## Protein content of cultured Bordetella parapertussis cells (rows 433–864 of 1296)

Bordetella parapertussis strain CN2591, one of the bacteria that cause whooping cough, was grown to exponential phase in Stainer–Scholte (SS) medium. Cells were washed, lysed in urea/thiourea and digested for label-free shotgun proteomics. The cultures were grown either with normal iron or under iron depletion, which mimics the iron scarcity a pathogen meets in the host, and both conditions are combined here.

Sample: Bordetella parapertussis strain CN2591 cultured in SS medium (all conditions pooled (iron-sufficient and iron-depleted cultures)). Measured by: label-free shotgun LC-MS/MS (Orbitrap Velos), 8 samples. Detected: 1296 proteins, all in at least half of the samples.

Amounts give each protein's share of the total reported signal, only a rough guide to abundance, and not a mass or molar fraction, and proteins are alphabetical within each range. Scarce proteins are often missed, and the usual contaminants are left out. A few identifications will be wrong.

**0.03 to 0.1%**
Pyruvate dehydrogenase E1 component (aceE); S-(hydroxymethyl)glutathione dehydrogenase (adhI); Acetylglutamate kinase (argB); Ferric siderophore receptor (bfrC); NAD dependent epimerase/dehydratase family protein (BPP0121); Putative aminohydrolase (BPP0199); DUF6817 domain-containing protein (BPP0392); Carbonic anhydrase (BPP0404); Probable glutathione S-transferase (BPP0497); Putative acyl-CoA dehydrogenase (BPP0613); Putative cyclase (BPP0812); Thioesterase domain-containing protein (BPP0964); DUF465 domain-containing protein (BPP1048); Putative universal stress protein (BPP1099); Nucleoid-associated protein BPP1222 (BPP1222); Putative lipoprotein (BPP1393); Putative membrane transport ATPase (BPP1430); Probable short-chain dehydrogenase (BPP1604); Probable oxidoreductase (BPP1626); Putative periplasmic substrate-binding protein (BPP1740); Segregation and condensation protein B (BPP1858); Putative lipoprotein (BPP1924); Putative glutamyltransferase (BPP2201).
DUF2863 family protein (BPP2392); Putative 2-hydroxyacid dehydrogenase (BPP2425); Putative exported protein (BPP2719); Carboxymethylenebutenolidase (BPP2783); Endoribonuclease L-PSP/chorismate mutase-like domain-containing protein (BPP2863); Predicted 3'-5' exonuclease PolB-like domain-containing protein (BPP3054); Luciferase-like monooxygenase (BPP3061); Putative ABC-transport protein, ATP-binding component (BPP3067); Phosphosulfolactate synthase (BPP3156); Putative exported protein (BPP3555); Putative ABC transport ATP-binding subunit (BPP3584); Putative outer membrane protein (BPP3672); Putative carbohydrate kinase (BPP3913); Probable hydrolase (BPP4029); Putative Sodium:sulfate symportert (BPP4050); Putative membrane protein (BPP4258); DUF1840 domain-containing protein (BPP4351); Probable aminotransferase (BPP4424); Cysteine--tRNA ligase (cysS); D-alanine--D-alanine ligase (ddl); Chaperone protein DnaJ (dnaJ); Fructose-1,6-bisphosphatase class 1 (fbp); Hemolysin activator-like protein (fhaC).
ATP-dependent zinc metalloprotease FtsH (ftsH); Glutamine synthetase (glnA); Glutamate--tRNA ligase (gltX); Glycine--tRNA ligase beta subunit (glyS); Guanylate kinase (gmk); DNA gyrase subunit B (gyrB); Isoleucine--tRNA ligase (ileS); Branched-chain amino acid aminotransferase (ilvE); Putative acetolactate synthase large subunit (ilvG); Acetolactate synthase (ilvI); Octaprenyl-diphosphate synthase (ispB); Probable septum site-determining protein MinC (minC); Molybdopterin cofactor biosynthesis protein (moeA); Ribonucleoside-diphosphate reductase (nrdA); Ribonucleoside-diphosphate reductase subunit beta (nrdB); NADH-quinone oxidoreductase subunit D (nuoD); Oligoribonuclease (orn); ParA family protein (parA); Probable chromosome partitioning protein ParB (parB); p-protein [includes: chorismate mutase and prephenate dehydratase] (pheA); Glycerol-3-phosphate acyltransferase (plsY); NAD(P) transhydrogenase, subunit alpha part 1 (pntaA); DNA polymerase I (polA).
Phosphoribosylamine--glycine ligase (purD); Phosphoribosylformylglycinamidine cyclo-ligase (purM); Bifunctional protein PutA (putA); Pyruvate kinase (pykA); Ribosome-binding factor A (rbfA); Ribosomal RNA large subunit methyltransferase E (rlmE); Ribonuclease R (rnr); Large ribosomal subunit protein bL28 (rpmB); Small ribosomal subunit protein uS17 (rpsQ); Small ribosomal subunit protein uS19 (rpsS); Chromosome partition protein Smc (smc); Autotransporter subtilisin-like protease (sphB1); Threonine--tRNA ligase (thrS); Thymidylate kinase (tmk); Tryptophan synthase alpha chain (trpA); GTP-binding elongation factor (typA); Uracil phosphoribosyltransferase (upp).

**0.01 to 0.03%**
Acetyl-coenzyme A carboxylase carboxyl transferase subunit beta (accD); Aconitate hydratase B (acnB); Anhydro-N-acetylmuramic acid kinase (anmK); Adenine phosphoribosyltransferase (apt); Amino-acid acetyltransferase (argA); Acetylornithine aminotransferase 1 (argD1); Ornithine carbamoyltransferase (argF); Argininosuccinate lyase (argH); 3-phosphoshikimate 1-carboxyvinyltransferase (aroA); 3-dehydroquinate synthase (aroB); Chorismate synthase (aroC); CDP-6-deoxy-L-threo-D-glycero-4-hexulose-3-dehy drase reductase (ascD); High-affinity choline transport protein (betT); Putative ferrisiderophore receptor (bfrI); Putative hemin transport protein (bhuS); Lipopolysaccharide biosynthesis protein (bplC); UDP-N-acetylglucosamine 2-epimerase (bplD); Lipopolysaccharide biosynthesis protein (bplF); Putative membrane protein (BPP0017); Putative peptidoglycan binding protein (BPP0019); Penicillin-binding protein 1A (BPP0070).
GAF domain-containing protein (BPP0102); DegT/DnrJ/EryC1/StrS aminotransferase family protein (BPP0122); Putative exported protein (BPP0163); Putative exported protein (BPP0164); KANL3/Tex30 alpha/beta hydrolase-like domain-containing protein (BPP0165); Putative penicillin-binding protein (BPP0166); Cobalamin adenosyltransferase (BPP0174); Methylenetetrahydrofolate reductase (BPP0197); Acetyltransferase (GNAT) family protein (BPP0217); Putative exported protein (BPP0234); Putative two-component sensor kinase (BPP0261); Amidohydrolase-related domain-containing protein (BPP0268); 2,5-dihydroxypyridine 5,6-dioxygenase (BPP0271); Probable ring hydroxylating beta subunit (BPP0273); Probable Ring hydroxylating alpha subunit (BPP0274); Rhodanese domain-containing protein (BPP0294); Putative peptidase (BPP0296); Putative transcriptional regulator (BPP0306); Glutaredoxin (BPP0384); DUF934 domain-containing protein (BPP0394); Putative branched-chain amino acid binding protein (BPP0402).
YCII-related domain-containing protein (BPP0409); Zinc-binding dehydrogenase (BPP0460); TetR family regulatory protein (BPP0570); HTH tetR-type domain-containing protein (BPP0621); Putative exported protein (BPP0745); Probable orn/arg/lys decarboxylase (BPP0765); UDP-N-acetylglucosamine C4 epimerase (BPP0792); Tetratricopeptide repeat protein (BPP0814); Molybdenum cofactor sulfurase middle domain-containing protein (BPP0844); Haloacid dehalogenase-like hydrolase (BPP0856); Putative membrane protein (BPP0921); NodB homology domain-containing protein (BPP0939); Uncharacterized protein (BPP0985); Putative lipoprotein (BPP1047); Putative two component system response regulator (BPP1066); Putative hydrolase (BPP1116); AhpC/TSA-family protein (BPP1118); PhoH-like protein (BPP1140); DUF3318 domain-containing protein (BPP1155); Probable aminotransferase (BPP1158); Barstar (barnase inhibitor) domain-containing protein (BPP1162).
Phosphate acetyl/butaryl transferase (BPP1169); Putative exported protein (BPP1181); Putative exported protein (BPP1338); Putative exported protein (BPP1371); Putative exported protein (BPP1384); Dyp-type peroxidase (BPP1409); Putative amino-acid ABC transporter, permease protein (BPP1428); Putative NAD(P)H nitroreductase (BPP1432); Putative membrane transport protein (BPP1434); Putative NAD synthetase (BPP1435); Putative gamma-glutamyltranspeptidase (BPP1442); Tw-component sensor kinase (BPP1461); Coenzyme Q-binding protein COQ10 START domain-containing protein (BPP1550); Enoly-CoA hydratase (BPP1553); Uncharacterized protein (BPP1561); Putative universal stress protein (BPP1590); Autotransporter (BPP1617); Probable oxidoreductase (BPP1667); Putative inner membrane transport permease (BPP1688); Globin-like protein (BPP1689); Putrescine-binding periplasmic protein (BPP1691).
Polyamine-transporting ATPase (BPP1692); Arsenate reductase (BPP1695); Putative transport protein (BPP1701); Probable Fe(2+)-trafficking protein (BPP1703); Conserved hypothetical membrane protein (BPP1716); Putative ABC-transporter ATP-binding protein (BPP1742); Putative lipoprotein (BPP1756); Putative exported protein (BPP1808); TetR-family transcriptional regulator (BPP1816); Putative exported protein (BPP1822); Putative glutathione-S-transferase (BPP1853); Four-carbon acid sugar kinase family protein (BPP1893); CBS domain-containing protein (BPP1916); Probable ATP-binding component of ABC transporter (BPP1940); Putative membrane protein (BPP1950); SAM-dependent MTase RsmB/NOP-type domain-containing protein (BPP1987); Putative DNA-binding protein (BPP2027); Probable short chain dehydrogenase (BPP2046); Putative GntR-family transcriptional regulator (BPP2114); Probable aldehyde dehydrogenase (BPP2166); MmgE/PrpD family protein (BPP2168).
Amidohydrolase-related domain-containing protein (BPP2172); Putative exported protein (BPP2202); Transposase (BPP2252); Putative membrane protein (BPP2257); Dodecin domain-containing protein (BPP2266); Putative exported protein (BPP2271); Putative membrane protein (BPP2278); Branched-chain amino acid-binding protein (BPP2321); Putative thiolase (BPP2344); Putative aminotransferase (BPP2424); Tartrate dehydrogenase (BPP2437); Putative sulfurtransferase (BPP2448); Putative exported protein (BPP2460); PIN domain-containing protein (BPP2475); Putative hydrolase (BPP2486); Metalloprotease TldD (BPP2487); Putative hydrolase (BPP2500); Cys/Met metabolism PLP-dependent enzyme (BPP2532); PKHD-type hydroxylase BPP2533 (BPP2533); Putative biopolymer transport protein (BPP2564); Putative exported protein (BPP2573).
Putative membrane protein (BPP2577); Putative ABC transport protein, ATP-binding component (BPP2582); Putative ABC transport protein, ATP-binding component (BPP2584); Putative MerR-family transcriptional regulator (BPP2601); RidA family protein (BPP2690); Putative TetR-family transcriptional regulator (BPP2833); Putative transferase (BPP2843); Universal stress family protein (BPP2905); Putative bacterioferritin comigratory protein (BPP2911); Putative lipoprotein (BPP2922); Uncharacterized protein (BPP2928); Probable LysR-family transcriptional regulator (BPP2972); Probable aldehyde reductase (BPP2976); Probable ATP-binding component of ABC transporter (BPP2982); Putative oxidoreductase (BPP3002); Putative exported protein (BPP3019); Probable ATP-binding ABC transporter protein (BPP3042); Putative exported protein (BPP3049); Putative exported protein (BPP3076); FAD-dependent oxidoreductase 2 FAD-binding domain-containing protein (BPP3101); Putative transcriptional regulator (BPP3155).
Putative AMP-binding protein (BPP3243); 33 kDa chaperonin (BPP3245); Putative L-asparaginase (BPP3263); Putative electron transfer flavoprotein-ubiquinone oxidoreductase (BPP3268); Heme-binding protein (BPP3276); Putative integral membrane protein (BPP3284); DUF2497 domain-containing protein (BPP3287); Putative integral membrane protein (BPP3288); Putative lipoprotein (BPP3433); Replication-associated recombination protein A (BPP3460); Putative NUDIX hydrolase (BPP3537); Putative exported protein (BPP3542); IclR family transcriptional regulator (BPP3544); UTP--glucose-1-phosphate uridylyltransferase (BPP3556); Putative serine/threonine dehydratase (BPP3570); Putative transmembrane cytochrome oxidase (BPP3577); Putative glycosyl transferase (BPP3594); Histidinol-phosphatase (BPP3627); Putative citrate lyase beta subunit (BPP3643); Putative oxidoreductase (BPP3661); Carboxyvinyl-carboxyphosphonate phosphorylmutase (BPP3673).
Inositol monophosphatase-family protein (BPP3728); Putative hydrolase (BPP3730); Magnesium transporter MgtE (BPP3734); Putative membrane protein (BPP3741); Glyoxalase-like domain-containing protein (BPP3742); Putative ABC transporter ATP-binding protein (BPP3761); Uncharacterized protein (BPP3774); Putative oxidoreductase (BPP3779); Proline-rich inner membrane protein (BPP3791); Putative universal stress protein (BPP3816); Putative exported protein (BPP3828); Probable carboxylesterase (BPP3888); Putative ABC transporter substrate binding protein (BPP3949); Putative amino acid ABC transporter ATP-binding protein (BPP3972); Putative amino acid ABC transporter permease protein (BPP3974); Putative cytidylyltransferase (BPP3990); Putative exported protein (BPP4018); KpsF/GutQ family sugar-phosphate isomerase (BPP4028); Putative exported protein (BPP4030); ABC transporter (BPP4032); Nucleotide-binding protein BPP4038 (BPP4038).
Putative universal stress protein (BPP4064); Uncharacterized protein (BPP4117); Putative membrane-bound transglycolase (BPP4152); GntR-family transcription regulator (BPP4177); Putative exported protein (BPP4198); Putative exported protein (BPP4256); GTP cyclohydrolase 1 type 2 homolog (BPP4281); Putative exported protein (BPP4331); Sugar ABC transporter, ATP-binding protein (BPP4346); Uncharacterized protein (BPP4350); Metallo-beta-lactamase family protein (BPP4357); Putative exported protein (BPP4366); Probable aldehyde dehydrogenase (BPP4379); 2-dehydropantoate 2-reductase (BPP4389); Putative exported protein (BPP4421); 3-oxoadipate enol-lactone hydrolase (catD2); Curved DNA-binding protein (cbpA); ATP-dependent Clp protease ATP-binding subunit ClpX (clpX); Magnesium and cobalt efflux protein (corC); 3',5'-cyclic adenosine monophosphate phosphodiesterase CpdA (cpdA); Putative periplasmic divalent cation tolerance protein (cutA).
Putative ubiquinol oxidase polypeptide II (cyoA); Cytochrome C552 (cyt); D-amino acid dehydrogenase small subunit (dadA); N-succinyl-L,L-diaminopimelate aminotransferase (dapC); Peptide deformylase 1 (def1); DNA/pantothenate metabolism flavoprotein (dfp); DNA polymerase III subunit Tau (dnaX); Dermonecrotic toxin (dnt); 1-deoxy-D-xylulose-5-phosphate synthase (dxs); Probable GTP-binding protein EngB (engB); GTPase Era (era); Putative iron-sulfur cluster insertion protein ErpA (erpA); MotA/TolQ/ExbB proton channel family protein (exbB); Biopolymer transport protein ExbD/TolR (exbD); Malonyl CoA-acyl carrier protein transacylase (fabD); 3-hydroxyacyl-[acyl-carrier-protein] dehydratase FabZ (fabZ); Long-chain-fatty-acid--CoA ligase (fadD2); Signal recognition particle protein (ffh); Adhesin (fhaS); Outer membrane usher protein (fimC); DNA-binding protein (fis).
Methionyl-tRNA formyltransferase (fmt); FolC bifunctional protein [includes: folylpolyglutamate synthase and dihydrofolate synthase] (folC); GTP cyclohydrolase FolE2 (folE2); Dihydropteroate synthase (folP); Cell division protein FtsZ (ftsZ); Glycine cleavage system H protein (gcvH); Gamma-glutamyltranspeptidase (ggt); Glutamine--fructose-6-phosphate aminotransferase [isomerizing] (glmS); Nitrogen regulatory protein (glnB); Glutamine transport system permease protein (glnP); Glycine--tRNA ligase alpha subunit (glyQ); Glycerol-3-phosphate dehydrogenase [NAD(P)+] (gpsA); Glutamate--cysteine ligase (gshA); Glutathione synthetase (gshB); Porphobilinogen deaminase (hemC); Uroporphyrinogen decarboxylase (hemE); Oxygen-dependent coproporphyrinogen-III oxidase (hemF); Phosphoribosyl-ATP pyrophosphatase (hisE); Imidazole glycerol phosphate synthase subunit HisF (hisF); ATP phosphoribosyltransferase (hisG); Imidazole glycerol phosphate synthase subunit HisH (hisH).
Histidine--tRNA ligase (hisS); ATP phosphoribosyltransferase regulatory subunit (hisZ); Protease HtpX homolog (htpX); L-threonine dehydratase (ilvA); Dihydroxy-acid dehydratase 1 (ilvD1); Dihydroxy-acid dehydratase 2 (ilvD2); Acetolactate synthase small subunit (ilvH); 2-dehydro-3-deoxyphosphooctonate aldolase (kdsA); Muramoyltetrapeptide carboxypeptidase (ldcA); Signal peptidase I (lep); DNA ligase (ligA); Lon protease (lon); Lipopolysaccharide export system protein LptA (lptA); LPS-assembly lipoprotein LptE (lptE); Lipid-A-disaccharide synthase (lpxB); UDP-3-O-acylglucosamine N-acyltransferase (lpxD); Tetraacyldisaccharide 4'-kinase (lpxK); Diaminopimelate decarboxylase (lysA); Lysine--tRNA ligase (lysS); Methionine aminopeptidase (map); Methionine--tRNA ligase (metG).
Molybdenum cofactor biosynthesis protein B (moaB); Molybdopterin converting factor (moaD); Molybdopterin converting factor (moaE); Molybdopterin biosynthesis protein (mog); UDP-N-acetylmuramate--L-alanyl-gamma-D-glutamyl-meso-2,6-diaminoheptandioate ligase (mpl); ATP-dependent lipid A-core flippase (msbA); Peptide methionine sulfoxide reductase MsrB (msrB); Putative sigma factor regulatory protein (mucB); UDP-N-acetylmuramate--L-alanine ligase (murC); UDP-N-acetylmuramoyl-tripeptide--D-alanyl-D-alanine ligase (murE); NAD kinase (nadK); Putative NADH dehydrogenase (ndh); N-ethylmaleimide reductase (nemA); NADH-quinone oxidoreductase subunit C (nuoC); Respiratory-chain NADH dehydrogenase I, 24 kDa subunit (nuoE); Respiratory-chain NADH dehydrogenase, 51 kDa subunit (nuoF); NADH-quinone oxidoreductase subunit H (nuoH); NADH-ubiquinone oxidoreductase, chain L (nuoL); NADH-quinone oxidoreductase subunit N (nuoN); Probable enoyl-CoA hydratase (paaG); DNA topoisomerase 4 subunit A (parC).
DNA topoisomerase 4 subunit B (parE); Protein-L-isoaspartate O-methyltransferase (pcm); Poly(A) polymerase I (pcnB); Pyridoxine/pyridoxamine 5'-phosphate oxidase (pdxH); Glucose-6-phosphate isomerase (pgi); Phosphoglucomutase (pgm); Phenylalanine--tRNA ligase beta subunit (pheT); Phosphate acyltransferase (plsX); Nicotinate phosphoribosyltransferase (pncB); NAD(P) transhydrogenase subunit beta (pntB); Exopolyphosphatase (ppx); Peptide chain release factor 1 (prfA); Oligopeptidase A (prlC); Gamma-glutamyl phosphate reductase (proA); Pyrroline-5-carboxylate reductase (proC); Peptidyl-tRNA hydrolase (pth); Amidophosphoribosyltransferase (purF); Phosphoribosylformylglycinamidine synthase (purL); Formyltetrahydrofolate deformylase (purU); NADPH-dependent 7-cyano-7-deazaguanine reductase (queF); Recombination-associated protein RdgC (rdgC).
ADP-heptose synthase (rfaE); Putative 3,4-dihydroxy-2-butanone 4-phosphate synthase (ribB); 23S rRNA (guanosine-2'-O-)-methyltransferase RlmB (rlmB); Ribonuclease 3 (rnc); Ribulose-phosphate 3-epimerase (rpe); Ribonuclease PH (rph); Ribose-5-phosphate isomerase A (rpiA); Large ribosomal subunit protein uL13 (rplM); Large ribosomal subunit protein bL20 (rplT); Nitrogen regulatory IIA protein (rpoP); Small ribosomal subunit protein uS8 (rpsH); Small ribosomal subunit protein bS20 (rpsT); Ribosomal RNA small subunit methyltransferase H (rsmH); Holliday junction branch migration complex subunit RuvB (ruvB); Preprotein translocase SecE subunit (secE); Protein translocase subunit SecY (secY); Phosphoserine phosphatase (serB); Phosphoserine aminotransferase (serC); Superoxide dismutase (sodA); Inositol-1-monophosphatase (suhB); 5'-nucleotidase SurE (surE).
Sec-independent protein translocase protein TatB (tatB); Adenylyltransferase (thiF); Thiazole synthase (thiG); Thymidylate synthase (thyA); Protein TonB (tonB); Tyrosine--tRNA ligase (tyrS); 3-octaprenyl-4-hydroxybenzoate carboxy-lyase (ubiD); Ubiquinone/menaquinone biosynthesis C-methyltransferase UbiE (ubiE); UvrABC system protein B (uvrB); Ribosome-binding ATPase YchF (ychF).